Adhesion regulating molecule 1 (110 kda cell membrane glycoprotein) (5577974) in Aedes aegypti

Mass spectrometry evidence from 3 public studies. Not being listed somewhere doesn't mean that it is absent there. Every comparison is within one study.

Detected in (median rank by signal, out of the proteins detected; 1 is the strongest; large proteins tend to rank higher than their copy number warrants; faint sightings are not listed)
larva — no. 560 of 860 (1 study)
midgut — no. 1100 of 2900 (1 study)
testis (Aedes aegypti with Wolbachia pipientis) — no. 1000 of 2400 (1 study)